PS 18:0_22:4

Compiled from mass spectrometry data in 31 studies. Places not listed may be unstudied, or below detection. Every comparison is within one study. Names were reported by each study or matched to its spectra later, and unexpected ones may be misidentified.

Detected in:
- liver (Mus musculus) | 4 studies
- MIA PaCa-2 cells (Homo sapiens) | 2 studies
- Hep3B cells (Homo sapiens) | 2 studies
- brain (Mus musculus) | 2 studies
- ear skin (Mus musculus) | 2 studies
- basal ganglia (Mus musculus) | 2 studies
- cerebellum (Mus musculus) | 2 studies
- cerebral cortex (Mus musculus) | 2 studies
- hippocampus (Mus musculus) | 2 studies
- hypothalamus (Mus musculus) | 2 studies
- medulla (Mus musculus) | 2 studies
- midbrain (Mus musculus) | 2 studies
- olfactory bulb (Mus musculus) | 2 studies
- pons (Mus musculus) | 2 studies
- thalamus (Mus musculus) | 2 studies
- 1771 cells (Canis lupus familiaris) | 1 study
- 17CM98 cells (Canis lupus familiaris) | 1 study
- Abram cells (Canis lupus familiaris) | 1 study
- Bliley cells (Canis lupus familiaris) | 1 study
- C2 cells (Canis lupus familiaris) | 1 study
- CML10C2 cells (Canis lupus familiaris) | 1 study
- CML6M cells (Canis lupus familiaris) | 1 study
- CMT12 cells (Canis lupus familiaris) | 1 study
- CMT27 cells (Canis lupus familiaris) | 1 study
- CTAC cells (Canis lupus familiaris) | 1 study
- Cindy-HSA cells (Canis lupus familiaris) | 1 study
- D17 cells (Canis lupus familiaris) | 1 study
- DH82 cells (Canis lupus familiaris) | 1 study
- Den-HSA cells (Canis lupus familiaris) | 1 study
- Gracie cells (Canis lupus familiaris) | 1 study
- HMPOS cells (Canis lupus familiaris) | 1 study
- Jones cells (Canis lupus familiaris) | 1 study
- McKinley cells (Canis lupus familiaris) | 1 study
- Moresco cells (Canis lupus familiaris) | 1 study
- Nike cells (Canis lupus familiaris) | 1 study
- OS24 cells (Canis lupus familiaris) | 1 study
- OSA8 cells (Canis lupus familiaris) | 1 study
- PARKS cells (Canis lupus familiaris) | 1 study
- SB cells (Canis lupus familiaris) | 1 study
- STSA-1 cells (Canis lupus familiaris) | 1 study
- Tyler1 cells (Canis lupus familiaris) | 1 study
- Tyler2 cells (Canis lupus familiaris) | 1 study
- Yamane cells (Canis lupus familiaris) | 1 study
- HEK293 cells (Homo sapiens) | 1 study
- tongue (Homo sapiens) | 1 study
- dedifferentiated liposarcoma cells (Homo sapiens) | 1 study
- A375 cells (Homo sapiens) | 1 study
- A549 cells (Homo sapiens) | 1 study
- A549 cells (Homo sapiens with Rickettsia parkeri) | 1 study
- aortic valve (Homo sapiens) | 1 study
- U2OS cells (Homo sapiens) | 1 study
- PANC-1 cells (Homo sapiens) | 1 study
- blood (Homo sapiens) | 1 study
- dorsolateral prefrontal cortex (Homo sapiens) | 1 study
- white adipose tissue (Homo sapiens) | 1 study
- adrenal gland (Mus musculus) | 1 study
- brown adipose tissue (Mus musculus) | 1 study
- eye (Mus musculus) | 1 study
- retina (Mus musculus) | 1 study
- lung airways (Mus musculus) | 1 study
- lung (Mus musculus) | 1 study
- lung (Mus musculus with Mycobacterium tuberculosis) | 1 study
- adipose tissue (Mus musculus) | 1 study
- white adipose tissue (Mus musculus) | 1 study
- liver tumor (Mus musculus) | 1 study
- bone marrow-derived macrophages (Mus musculus) | 1 study
- gastrocnemius muscle (Rattus norvegicus) | 1 study
- heart (Rattus norvegicus) | 1 study
- kidney (Rattus norvegicus) | 1 study
- lung (Rattus norvegicus) | 1 study
- brown adipose tissue (Rattus norvegicus) | 1 study
- white adipose tissue (Rattus norvegicus) | 1 study

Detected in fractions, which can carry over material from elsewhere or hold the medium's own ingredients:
- heart, mitochondria (Mus musculus) | 1 study

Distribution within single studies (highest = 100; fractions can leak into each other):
- Mus musculus: hypothalamus 100, basal ganglia 72, thalamus 71, midbrain 69, down to cerebellum 38

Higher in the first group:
- 12 weeks after Mycobacterium tuberculosis infection vs uninfected — lung of adult female BALB/c mice — 1.5x (n=5)

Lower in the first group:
- Fads2 knockout vs wild type — adrenal gland of 8-10 week old male C57BL/6J mice — 4.3x (n=3)
- Fads2 knockout vs wild type — brain of 8-10 week old male C57BL/6J mice — 2.3x (n=3)
- Fads2 knockout vs wild type — brown adipose tissue of 8-10 week old male C57BL/6J mice — 2.2x (n=3)
- Fads2 knockout vs wild type — ear skin of 8-10 week old male C57BL/6J mice — 2.9x (n=3)
- Fads2 knockout vs wild type — eye of 8-10 week old male C57BL/6J mice — 2.9x (n=3)
- oleic acid (24 h) vs basal medium, in wild-type PNPLA3 cells — human Hep3B cells expressing wild-type PNPLA3 — 2.3x (n=12)
- ozone vs filtered air, saline-sensitized — microdissected lung airways of adult male BALB/c mice — 1.5x (n=8)
- 3 days after induction of differentiation vs preadipocytes — primary human subcutaneous white preadipocytes expanded in culture and differentiated into adipocytes — 2x (n=3)

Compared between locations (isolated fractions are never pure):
- cerebellum vs cerebral cortex — brain regions of 92-week-old wild-type C57BL/6N mice — 2x lower (n=16)